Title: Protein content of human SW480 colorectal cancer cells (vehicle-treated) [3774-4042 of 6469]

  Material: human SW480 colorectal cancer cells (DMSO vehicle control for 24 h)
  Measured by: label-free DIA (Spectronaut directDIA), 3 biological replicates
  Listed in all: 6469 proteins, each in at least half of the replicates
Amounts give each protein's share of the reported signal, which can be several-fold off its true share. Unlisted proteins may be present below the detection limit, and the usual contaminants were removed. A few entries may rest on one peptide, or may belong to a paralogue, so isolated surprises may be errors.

gene	protein	amount (ppm)	found_in
GLE1	mRNA export factor GLE1	27	3/3
TMEM256	Transmembrane protein 256	27	2/3
TCF25	Ribosome quality control complex subunit TCF25	27	3/3
TNIK	TRAF2 and NCK-interacting protein kinase	27	3/3
POLB	DNA polymerase beta	27	3/3
LEO1	RNA polymerase-associated protein LEO1	27	3/3
TRAPPC4	Trafficking protein particle complex subunit 4	27	3/3
LRSAM1	E3 ubiquitin-protein ligase LRSAM1	27	3/3
TMOD3	Tropomodulin-3	27	3/3
RPRD1A	Regulation of nuclear pre-mRNA domain-containing protein 1A	27	3/3
ASCC3	Activating signal cointegrator 1 complex subunit 3	27	3/3
HSPA12A	Heat shock 70 kDa protein 12A	27	3/3
TRIM26	Tripartite motif-containing protein 26	27	3/3
CHD2	Chromodomain-helicase-DNA-binding protein 2	27	3/3
GALNT7	N-acetylgalactosaminyltransferase 7	27	3/3
POU2F1	POU domain, class 2, transcription factor 1	27	3/3
NCOR2	Nuclear receptor corepressor 2	27	3/3
CRIPT	Cysteine-rich PDZ-binding protein	27	3/3
BAZ2A	Bromodomain adjacent to zinc finger domain protein 2A	27	3/3
PEX14	Peroxisomal membrane protein PEX14	26	3/3
DAPK3	Death-associated protein kinase 3	26	3/3
WDFY1	WD repeat and FYVE domain-containing protein 1	26	3/3
DCTN6	Dynactin subunit 6	26	2/3
IKBKG	NF-kappa-B essential modulator	26	3/3
TPP1	Tripeptidyl-peptidase 1	26	3/3
ASMTL	Probable bifunctional dTTP/UTP pyrophosphatase/methyltransferase protein	26	3/3
MAPK14	Mitogen-activated protein kinase 14	26	3/3
PPP2R5C	Serine/threonine-protein phosphatase 2A 56 kDa regulatory subunit gamma isoform	26	3/3
HDAC1	Histone deacetylase 1	26	3/3
MYH7B	Myosin-7B	26	3/3
B4GALT1	Beta-1,4-galactosyltransferase 1	26	3/3
CC2D1B	Coiled-coil and C2 domain-containing protein 1B	26	3/3
QRICH1	Transcriptional regulator QRICH1	26	3/3
RCOR3	REST corepressor 3	26	3/3
CANT1	Soluble calcium-activated nucleotidase 1	26	3/3
GOLPH3L	Golgi phosphoprotein 3-like	26	3/3
FAIM	Fas apoptotic inhibitory molecule 1	26	3/3
NAXE	NAD(P)H-hydrate epimerase	26	3/3
BRMS1	Breast cancer metastasis-suppressor 1	26	3/3
WASF1	Actin-binding protein WASF1	26	3/3
IFRD2	Interferon-related developmental regulator 2	26	3/3
FIGNL1	Fidgetin-like protein 1	26	3/3
TRMT1L	tRNA (guanine(27)-N(2))-dimethyltransferase	26	3/3
DHPS	Deoxyhypusine synthase	26	3/3
PALM	Paralemmin-1	26	3/3
SURF6	Surfeit locus protein 6	26	3/3
WDR81	WD repeat-containing protein 81	26	3/3
AFG2A	ATPase family gene 2 protein homolog A	26	3/3
COMMD7	COMM domain-containing protein 7	26	3/3
PUS7L	Pseudouridylate synthase PUS7L	26	3/3
GPN3	GPN-loop GTPase 3	26	3/3
SQSTM1	Sequestosome-1	26	3/3
PDCL	Phosducin-like protein	26	3/3
EIF2B2	Translation initiation factor eIF2B subunit beta	26	3/3
RECQL5	ATP-dependent DNA helicase Q5	26	3/3
GOLT1B	Vesicle transport protein GOT1B	26	3/3
SERF2	Small EDRK-rich factor 2	26	3/3
KLC4	Kinesin light chain 4	26	3/3
DAP	Death-associated protein 1	26	3/3
YY1	Transcriptional repressor protein YY1	26	3/3
RPS6KB1	Ribosomal protein S6 kinase beta-1	26	3/3
DYNLT1	Dynein light chain Tctex-type 1	26	3/3
OSBPL10	Oxysterol-binding protein-related protein 10	26	3/3
GSR	Glutathione reductase, mitochondrial	26	3/3
GAN	Gigaxonin	26	3/3
MRPL3	Large ribosomal subunit protein uL3m	26	3/3
TMEM50A	Transmembrane protein 50A	26	3/3
BABAM1	BRISC and BRCA1-A complex member 1	26	3/3
ZFYVE26	Zinc finger FYVE domain-containing protein 26	26	3/3
SH3BGRL2	SH3 domain-binding glutamic acid-rich-like protein 2	26	3/3
WDR5	WD repeat-containing protein 5	26	3/3
CDKN2AIP	CDKN2A-interacting protein	26	3/3
ARL5B	ADP-ribosylation factor-like protein 5B	26	3/3
PRPF38B	Pre-mRNA-splicing factor 38B	26	3/3
RPUSD4	Pseudouridylate synthase RPUSD4, mitochondrial	26	3/3
PTDSS1	Phosphatidylserine synthase 1	26	3/3
AAMDC	Mth938 domain-containing protein	26	3/3
TAF6	Transcription initiation factor TFIID subunit 6	26	3/3
MTRR	Methionine synthase reductase	26	3/3
AP1S1	AP-1 complex subunit sigma-1A	26	3/3
ATRAID	All-trans retinoic acid-induced differentiation factor	26	2/3
ILVBL	2-hydroxyacyl-CoA lyase 2	26	3/3
ZFP91	E3 ubiquitin-protein ligase ZFP91	26	3/3
M6PR	Cation-dependent mannose-6-phosphate receptor	26	3/3
RAB12	Ras-related protein Rab-12	26	3/3
ZC3H4	Zinc finger CCCH domain-containing protein 4	26	3/3
ENAH	Protein enabled homolog	26	3/3
PEDS1	Plasmanylethanolamine desaturase 1	26	3/3
MAP1A	Microtubule-associated protein 1A	26	2/3
MRM3	rRNA methyltransferase 3, mitochondrial	25	3/3
KMT2D	Histone-lysine N-methyltransferase 2D	25	3/3
EHMT1	Histone-lysine N-methyltransferase EHMT1	25	3/3
CORO1C	Coronin-1C	25	3/3
TBC1D13	TBC1 domain family member 13	25	3/3
PPP2R1B	Serine/threonine-protein phosphatase 2A 65 kDa regulatory subunit A beta isoform	25	3/3
LAMB1	Laminin subunit beta-1	25	3/3
TERF2	Telomeric repeat-binding factor 2	25	3/3
ABCC1	Multidrug resistance-associated protein 1	25	3/3
TSSC4	U5 small nuclear ribonucleoprotein TSSC4	25	3/3
RBFOX2	RNA binding protein fox-1 homolog 2	25	3/3
CWF19L2	CWF19-like protein 2	25	3/3
SPATS2	Spermatogenesis-associated serine-rich protein 2	25	3/3
GLTP	Glycolipid transfer protein	25	3/3
USP24	Ubiquitin carboxyl-terminal hydrolase 24	25	3/3
PRKCD	Protein kinase C delta type	25	3/3
RABEPK	Rab9 effector protein with kelch motifs	25	3/3
BET1L	BET1-like protein	25	3/3
IFT27	Intraflagellar transport protein 27 homolog	25	3/3
HAUS3	HAUS augmin-like complex subunit 3	25	3/3
METTL14	N(6)-adenosine-methyltransferase non-catalytic subunit METTL14	25	3/3
RMDN3	Regulator of microtubule dynamics protein 3	25	3/3
MVK	Mevalonate kinase	25	3/3
ARHGAP5	Rho GTPase-activating protein 5	25	3/3
RSRC2	Arginine/serine-rich coiled-coil protein 2	25	3/3
AXL	Tyrosine-protein kinase receptor UFO	25	3/3
ATP2B4	Plasma membrane calcium-transporting ATPase 4	25	3/3
RCN2	Reticulocalbin-2	25	3/3
SAMD1	Sterile alpha motif domain-containing protein 1	25	2/3
SKIC8	Superkiller complex protein 8	25	3/3
FOXC1	Forkhead box protein C1	25	3/3
KLHL42	Kelch-like protein 42	25	3/3
METTL13	eEF1A lysine and N-terminal methyltransferase	25	3/3
SPDL1	Protein Spindly	25	3/3
DCAF8	DDB1- and CUL4-associated factor 8	25	3/3
CPVL	Probable serine carboxypeptidase CPVL	25	3/3
URB1	Nucleolar pre-ribosomal-associated protein 1	25	3/3
RBM6	RNA-binding protein 6	25	3/3
DCPS	m7GpppX diphosphatase	25	3/3
SEPHS1	Selenide, water dikinase 1	25	3/3
SLC12A9	Solute carrier family 12 member 9	25	3/3
MOB2	MOB kinase activator 2	25	3/3
MTA3	Metastasis-associated protein MTA3	25	3/3
KBTBD2	Kelch repeat and BTB domain-containing protein 2	25	3/3
TMEM209	Transmembrane protein 209	25	3/3
THBS1	Thrombospondin-1	25	3/3
EPHA3	Ephrin type-A receptor 3	25	2/3
SLMAP	Sarcolemmal membrane-associated protein	25	3/3
ARID2	AT-rich interactive domain-containing protein 2	25	3/3
KIF18A	Kinesin-like protein KIF18A	25	3/3
CHAMP1	Chromosome alignment-maintaining phosphoprotein 1	25	3/3
APOOL	MICOS complex subunit MIC27	25	3/3
SLC29A1	Equilibrative nucleoside transporter 1	25	3/3
PANK2	Pantothenate kinase 2, mitochondrial	25	3/3
RETREG3	Reticulophagy regulator 3	25	3/3
ZC3H7A	Zinc finger CCCH domain-containing protein 7A	25	3/3
WDR41	WD repeat-containing protein 41	25	3/3
FBXO7	F-box only protein 7	25	3/3
NIT1	Deaminated glutathione amidase	25	3/3
ELP4	Elongator complex protein 4	25	3/3
RNF2	E3 ubiquitin-protein ligase RING2	25	3/3
CDK5RAP1	Mitochondrial tRNA methylthiotransferase CDK5RAP1	25	3/3
PIGS	GPI-anchor transamidase component PIGS	25	3/3
ATP6V0A2	V-type proton ATPase 116 kDa subunit a 2	25	3/3
LAMTOR2	Ragulator complex protein LAMTOR2	25	3/3
NF1	Neurofibromin	25	3/3
ZDHHC3	Palmitoyltransferase ZDHHC3	25	3/3
SLFN5	Schlafen family member 5	25	3/3
MAPKAPK2	MAP kinase-activated protein kinase 2	25	3/3
DST	Dystonin	25	3/3
CCNH	Cyclin-H	25	3/3
AKT1S1	Proline-rich AKT1 substrate 1	25	3/3
NCK2	Cytoplasmic protein NCK2	25	3/3
RAB39B	Ras-related protein Rab-39B	25	3/3
SLC12A4	Solute carrier family 12 member 4	25	3/3
JAG1	Protein jagged-1	25	2/3
VPS52	Vacuolar protein sorting-associated protein 52 homolog	25	3/3
NSMCE2	E3 SUMO-protein ligase NSE2	25	3/3
PAM	Peptidyl-glycine alpha-amidating monooxygenase	25	3/3
URI1	Unconventional prefoldin RPB5 interactor 1	25	3/3
KIF1C	Kinesin-like protein KIF1C	25	3/3
MTMR6	Phosphatidylinositol-3,5-bisphosphate 3-phosphatase MTMR6	25	3/3
CUX1	Homeobox protein cut-like 1	25	3/3
APLP2	Amyloid beta precursor like protein 2	25	3/3
IDI1	Isopentenyl-diphosphate Delta-isomerase 1	25	3/3
CLPTM1	Putative lipid scramblase CLPTM1	25	3/3
PTPRA	Receptor-type tyrosine-protein phosphatase alpha	25	3/3
PRRC1	Protein PRRC1	25	3/3
ITGB5	Integrin beta-5	25	3/3
RC3H2	Roquin-2	25	3/3
RAB34	Ras-related protein Rab-34	25	2/3
IFT25	Intraflagellar transport protein 25 homolog	25	3/3
P4HTM	Transmembrane prolyl 4-hydroxylase	25	3/3
NUBP2	Cytosolic Fe-S cluster assembly factor NUBP2	25	3/3
SMG8	Nonsense-mediated mRNA decay factor SMG8	25	3/3
BCAS2	Pre-mRNA-splicing factor SPF27	25	3/3
GAK	Cyclin-G-associated kinase	25	3/3
TSEN54	tRNA-splicing endonuclease subunit Sen54	25	3/3
CKMT2	Creatine kinase S-type, mitochondrial	25	3/3
LYN	Tyrosine-protein kinase Lyn	25	3/3
POLR3F	DNA-directed RNA polymerase III subunit RPC6	25	3/3
YBX1	Y-box-binding protein 1	25	3/3
RNASET2	Ribonuclease T2	25	2/3
PARN	Poly(A)-specific ribonuclease PARN	24	3/3
PTS	6-pyruvoyl tetrahydrobiopterin synthase	24	3/3
CMSS1	Protein CMSS1	24	3/3
MLYCD	Malonyl-CoA decarboxylase, mitochondrial	24	3/3
EIF4EBP1	Eukaryotic translation initiation factor 4E-binding protein 1	24	3/3
FBXL15	F-box/LRR-repeat protein 15	24	2/3
ASF1A	Histone chaperone ASF1A	24	3/3
ATL3	Atlastin-3	24	3/3
FAM177A1	Protein FAM177A1	24	2/3
MRPS25	Small ribosomal subunit protein mS25	24	3/3
KIF22	Kinesin-like protein KIF22	24	3/3
KHNYN	Protein KHNYN	24	3/3
WRAP53	Telomerase Cajal body protein 1	24	3/3
VLDLR	Very low-density lipoprotein receptor	24	3/3
PDHX	Pyruvate dehydrogenase protein X component, mitochondrial	24	3/3
DICER1	Endoribonuclease Dicer	24	3/3
POLR3A	DNA-directed RNA polymerase III subunit RPC1	24	3/3
CNOT7	CCR4-NOT transcription complex subunit 7	24	3/3
ANKFY1	Rabankyrin-5	24	3/3
LDB3	LIM domain-binding protein 3	24	2/3
SLC19A1	Reduced folate transporter	24	3/3
RNF113A	E3 ubiquitin-protein ligase RNF113A	24	3/3
MAGED1	Melanoma-associated antigen D1	24	3/3
PRKCA	Protein kinase C alpha type	24	3/3
HSD17B8	(3R)-3-hydroxyacyl-CoA dehydrogenase	24	3/3
C2CD5	C2 domain-containing protein 5	24	3/3
LAMB2	Laminin subunit beta-2	24	3/3
ABHD16A	Phosphatidylserine lipase ABHD16A	24	3/3
ADAM17	Disintegrin and metalloproteinase domain-containing protein 17	24	3/3
GINS3	DNA replication complex GINS protein PSF3	24	2/3
OSBPL2	Oxysterol-binding protein-related protein 2	24	3/3
ZFYVE19	Abscission/NoCut checkpoint regulator	24	2/3
MADD	MAP kinase-activating death domain protein	24	3/3
PARP14	Protein mono-ADP-ribosyltransferase PARP14	24	3/3
TLK2	Serine/threonine-protein kinase tousled-like 2	24	3/3
METAP2	Methionine aminopeptidase 2	24	3/3
COPS7B	COP9 signalosome complex subunit 7b	24	3/3
MED23	Mediator of RNA polymerase II transcription subunit 23	24	3/3
ATP6V1D	V-type proton ATPase subunit D	24	3/3
USP28	Ubiquitin carboxyl-terminal hydrolase 28	24	3/3
MED17	Mediator of RNA polymerase II transcription subunit 17	24	3/3
PDCD4	Programmed cell death protein 4	24	3/3
VPS33B	Vacuolar protein sorting-associated protein 33B	24	3/3
DMAP1	DNA methyltransferase 1-associated protein 1	24	3/3
ARL15	ADP-ribosylation factor-like protein 15	24	3/3
NECAP1	Adaptin ear-binding coat-associated protein 1	24	3/3
MT-ND2	NADH-ubiquinone oxidoreductase chain 2	24	2/3
SARDH	Sarcosine dehydrogenase, mitochondrial	24	3/3
CDC40	Pre-mRNA-processing factor 17	24	3/3
LIMS4	LIM and senescent cell antigen-like-containing domain protein	24	3/3
DLGAP5	Disks large-associated protein 5	24	3/3
PARS2	Probable proline--tRNA ligase, mitochondrial	24	3/3
SLC6A6	Sodium- and chloride-dependent taurine transporter	24	3/3
SAPCD2	Suppressor APC domain-containing protein 2	24	3/3
GTF3C5	General transcription factor 3C polypeptide 5	24	3/3
DCK	Deoxycytidine kinase	24	3/3
CIP2A	Protein CIP2A	24	3/3
DHX38	Pre-mRNA-splicing factor ATP-dependent RNA helicase PRP16	24	3/3
IFT52	Intraflagellar transport protein 52 homolog	24	2/3
HEATR3	HEAT repeat-containing protein 3	24	3/3
CYFIP2	Cytoplasmic FMR1-interacting protein 2	24	2/3
CCDC9	Coiled-coil domain-containing protein 9	24	3/3
UEVLD	Ubiquitin-conjugating enzyme E2 variant 3	24	3/3
LSM2	U6 snRNA-associated Sm-like protein LSm2	24	3/3
EIF2D	Eukaryotic translation initiation factor 2D	24	3/3
GPT2	Alanine aminotransferase 2	24	3/3
DUS3L	tRNA-dihydrouridine(47) synthase [NAD(P)(+)]-like	24	3/3
SRFBP1	Serum response factor-binding protein 1	24	3/3
LLGL2	LLGL scribble cell polarity complex component 2	24	3/3
EXT2	Exostosin-2	24	3/3
COMMD3	COMM domain-containing protein 3	24	3/3
MRPL38	Large ribosomal subunit protein mL38	24	3/3
NCBP2AS2	Protein NCBP2AS2	24	3/3
PHAF1	Phagosome assembly factor 1	24	3/3
RALB	Ras-related protein Ral-B	24	3/3
LAMTOR1	Ragulator complex protein LAMTOR1	24	3/3
CYBA	Cytochrome b-245 light chain	24	3/3